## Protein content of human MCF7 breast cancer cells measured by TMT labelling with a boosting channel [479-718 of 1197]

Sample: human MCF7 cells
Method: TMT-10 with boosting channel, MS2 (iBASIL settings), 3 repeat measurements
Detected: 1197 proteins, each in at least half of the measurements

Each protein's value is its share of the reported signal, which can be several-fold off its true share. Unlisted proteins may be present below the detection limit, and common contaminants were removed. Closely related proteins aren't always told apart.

| rank | gene name | share (%) |
| --- | --- | --- |
| 479 | NUMA1 | 0.061 |
| 480 | TST | 0.061 |
| 481 | RUVBL1 | 0.06 |
| 482 | DNAJC8 | 0.06 |
| 483 | RBM14 | 0.06 |
| 484 | DTYMK | 0.06 |
| 485 | BOLA2 | 0.06 |
| 486 | YWHAH | 0.06 |
| 487 | RNH1 | 0.06 |
| 488 | TPM3 | 0.06 |
| 489 | FBP1 | 0.059 |
| 490 | RPS15A | 0.059 |
| 491 | PNP | 0.059 |
| 492 | RCC1 | 0.059 |
| 493 | RPS27/RPS27L | 0.059 |
| 494 | NOP2 | 0.059 |
| 495 | PSMD3 | 0.059 |
| 496 | RAB1B | 0.059 |
| 497 | AP1G1 | 0.058 |
| 498 | APEX1 | 0.058 |
| 499 | RPL32 | 0.058 |
| 500 | PHF5A | 0.058 |
| 501 | RPL15 | 0.058 |
| 502 | NRAS/KRAS | 0.058 |
| 503 | SFXN1 | 0.058 |
| 504 | PDCD11 | 0.058 |
| 505 | NUDT21 | 0.057 |
| 506 | RANBP1 | 0.057 |
| 507 | TBCB | 0.057 |
| 508 | EPRS1 | 0.056 |
| 509 | ADK | 0.056 |
| 510 | CCDC6 | 0.056 |
| 511 | ADAR | 0.056 |
| 512 | STAU1 | 0.056 |
| 513 | UBA2 | 0.056 |
| 514 | SUCLG2 | 0.056 |
| 515 | PSPC1 | 0.056 |
| 516 | RAB6A/RAB6B | 0.055 |
| 517 | EIF3L | 0.055 |
| 518 | TOMM70 | 0.055 |
| 519 | GSTM3 | 0.055 |
| 520 | MARS1 | 0.055 |
| 521 | RPL36A | 0.055 |
| 522 | FARSB | 0.054 |
| 523 | SDHA | 0.054 |
| 524 | NACA | 0.054 |
| 525 | PDCD5 | 0.054 |
| 526 | NOP56 | 0.054 |
| 527 | DBI | 0.054 |
| 528 | SNRPD3 | 0.054 |
| 529 | PSMA5 | 0.054 |
| 530 | MTCH2 | 0.053 |
| 531 | APMAP | 0.053 |
| 532 | SUPT16H | 0.053 |
| 533 | NANS | 0.053 |
| 534 | SUCLG1 | 0.053 |
| 535 | SRSF7 | 0.053 |
| 536 | MYO1B | 0.053 |
| 537 | LMAN2 | 0.053 |
| 538 | HDAC1/HDAC2 | 0.052 |
| 539 | SUMO2/SUMO3 | 0.052 |
| 540 | EIF2S2 | 0.052 |
| 541 | SRRM2 | 0.052 |
| 542 | PSMC3 | 0.052 |
| 543 | DPM1 | 0.052 |
| 544 | TRA2B | 0.052 |
| 545 | HNRNPAB | 0.052 |
| 546 | GLRX3 | 0.051 |
| 547 | RPS26/RPS26P11 | 0.051 |
| 548 | ARPC4 | 0.051 |
| 549 | ARPC1B | 0.051 |
| 550 | GCN1 | 0.051 |
| 551 | CAPZA1 | 0.051 |
| 552 | AIFM1 | 0.051 |
| 553 | ACADVL | 0.051 |
| 554 | GPD2 | 0.051 |
| 555 | H2AX | 0.05 |
| 556 | GSTO1 | 0.05 |
| 557 | LYPLA1 | 0.05 |
| 558 | AK3 | 0.05 |
| 559 | TBCA | 0.049 |
| 560 | ARF5 | 0.049 |
| 561 | H1-2 | 0.049 |
| 562 | GNAI3/GNAI1/GNAI2 | 0.048 |
| 563 | NME1 | 0.048 |
| 564 | RPS6KB1 | 0.048 |
| 565 | RMDN1 | 0.048 |
| 566 | RRP12 | 0.048 |
| 567 | SSRP1 | 0.047 |
| 568 | TMA7 | 0.047 |
| 569 | RDH11 | 0.047 |
| 570 | QARS1 | 0.047 |
| 571 | IDH1 | 0.047 |
| 572 | UQCRB | 0.047 |
| 573 | IARS1 | 0.047 |
| 574 | CALU | 0.047 |
| 575 | MRPL12 | 0.047 |
| 576 | ERP44 | 0.047 |
| 577 | CBX3 | 0.046 |
| 578 | SRPRB | 0.046 |
| 579 | CSNK1A1 | 0.046 |
| 580 | DENR | 0.046 |
| 581 | MARCKS | 0.046 |
| 582 | PPA2 | 0.046 |
| 583 | CDC37 | 0.046 |
| 584 | RALY | 0.046 |
| 585 | FTSJ3 | 0.046 |
| 586 | VPS29 | 0.045 |
| 587 | PRKACB/PRKACA | 0.045 |
| 588 | EIF4A3 | 0.045 |
| 589 | TPD52 | 0.045 |
| 590 | TSTD1 | 0.045 |
| 591 | FAU | 0.045 |
| 592 | RPL22 | 0.045 |
| 593 | UQCRC2 | 0.045 |
| 594 | EIF3F | 0.045 |
| 595 | AP2B1 | 0.045 |
| 596 | PRDX5 | 0.045 |
| 597 | NLTP_HUMAN | 0.045 |
| 598 | RPS24 | 0.045 |
| 599 | ADH5 | 0.045 |
| 600 | TARDBP | 0.044 |
| 601 | PSMD8 | 0.044 |
| 602 | SNRPB2 | 0.044 |
| 603 | DHRS4/DHRS4L1 | 0.044 |
| 604 | SRP9 | 0.044 |
| 605 | ARPC3 | 0.044 |
| 606 | CPT1A | 0.044 |
| 607 | AKR1C2/AKR1C1/AKR1C3 | 0.044 |
| 608 | TUBB3 | 0.044 |
| 609 | UQCRQ | 0.044 |
| 610 | HMGN2 | 0.044 |
| 611 | HDLBP | 0.043 |
| 612 | NASP | 0.043 |
| 613 | PSIP1 | 0.043 |
| 614 | LASP1 | 0.043 |
| 615 | DDX42 | 0.043 |
| 616 | ILF2 | 0.043 |
| 617 | CNPY2 | 0.043 |
| 618 | SH3BGRL | 0.043 |
| 619 | SLC1A5 | 0.043 |
| 620 | XRN2 | 0.043 |
| 621 | MRPL16 | 0.043 |
| 622 | DDX18 | 0.043 |
| 623 | CD59 | 0.043 |
| 624 | HNRNPDL | 0.043 |
| 625 | ATP5F1C | 0.042 |
| 626 | CLTB | 0.042 |
| 627 | H2AZ1/H2AZ2 | 0.042 |
| 628 | VPS35 | 0.042 |
| 629 | SLC25A1 | 0.042 |
| 630 | EIF1AX/EIF1AY | 0.042 |
| 631 | ST13P4/ST13/ST13P5 | 0.042 |
| 632 | ARL3 | 0.042 |
| 633 | FAM120A | 0.042 |
| 634 | RPS29 | 0.042 |
| 635 | TXNDC17 | 0.042 |
| 636 | PRPF40A | 0.042 |
| 637 | DDAH1/DDAH2 | 0.042 |
| 638 | PAK2/PAK3 | 0.042 |
| 639 | PSMD9 | 0.041 |
| 640 | TUBA1A/TUBA3C/TUBA3E | 0.041 |
| 641 | YBX1 | 0.041 |
| 642 | CTBP2/CTBP1 | 0.041 |
| 643 | SNX3 | 0.041 |
| 644 | ASNS | 0.041 |
| 645 | ANXA3 | 0.041 |
| 646 | MESD | 0.041 |
| 647 | UQCRFS1/UQCRFS1P1 | 0.041 |
| 648 | GFPT1 | 0.04 |
| 649 | PSMB5 | 0.04 |
| 650 | RO60 | 0.04 |
| 651 | EWSR1 | 0.04 |
| 652 | ATP5PF | 0.04 |
| 653 | AHCYL1/AHCYL2 | 0.04 |
| 654 | SPTAN1 | 0.04 |
| 655 | TFRC | 0.04 |
| 656 | PTPA | 0.04 |
| 657 | GPD1L | 0.04 |
| 658 | KHSRP | 0.039 |
| 659 | GART | 0.039 |
| 660 | DEK | 0.039 |
| 661 | ALDH18A1 | 0.039 |
| 662 | ATP5F1D | 0.039 |
| 663 | SOD1 | 0.039 |
| 664 | RPL29 | 0.039 |
| 665 | ATP5MG | 0.039 |
| 666 | SEC63 | 0.039 |
| 667 | UBE2N/UBE2NL | 0.039 |
| 668 | HSD17B4 | 0.038 |
| 669 | EPCAM | 0.038 |
| 670 | PSMD1 | 0.038 |
| 671 | DNM2/DNM3 | 0.038 |
| 672 | CACYBP | 0.038 |
| 673 | PES1 | 0.038 |
| 674 | TWF1/TWF2 | 0.038 |
| 675 | UBE2Z | 0.038 |
| 676 | COPB1 | 0.037 |
| 677 | PSMC5 | 0.037 |
| 678 | PSME2 | 0.037 |
| 679 | DSTN | 0.037 |
| 680 | PTPN1 | 0.037 |
| 681 | PSMB2 | 0.037 |
| 682 | C1QBP | 0.036 |
| 683 | SPCS2 | 0.036 |
| 684 | MOGS | 0.036 |
| 685 | USP14 | 0.036 |
| 686 | MRPS23 | 0.036 |
| 687 | UQCRC1 | 0.036 |
| 688 | TLN1 | 0.036 |
| 689 | NAT10 | 0.036 |
| 690 | SNRPN/SNRPB | 0.036 |
| 691 | DDT/DDTL | 0.036 |
| 692 | GDI1 | 0.036 |
| 693 | SSBP1 | 0.036 |
| 694 | ECI1 | 0.036 |
| 695 | UGP2 | 0.036 |
| 696 | COPG1 | 0.035 |
| 697 | ATP5PB | 0.035 |
| 698 | TPM1 | 0.035 |
| 699 | MCCC2 | 0.035 |
| 700 | PRPF19 | 0.035 |
| 701 | SRM | 0.035 |
| 702 | DNAJA3 | 0.035 |
| 703 | RBM4B/RBM4 | 0.035 |
| 704 | PPP2CA/PPP2CB | 0.035 |
| 705 | SORD | 0.035 |
| 706 | ELOC | 0.034 |
| 707 | NUCKS1 | 0.034 |
| 708 | COX5A | 0.034 |
| 709 | VARS1 | 0.034 |
| 710 | EIF4H | 0.034 |
| 711 | PABPN1 | 0.034 |
| 712 | PSMB6 | 0.034 |
| 713 | SNU13 | 0.034 |
| 714 | DUT | 0.034 |
| 715 | ACTR1B/ACTR1A | 0.034 |
| 716 | PITRM1 | 0.034 |
| 717 | SRSF10/SRSF12 | 0.034 |
| 718 | DNASE2 | 0.033 |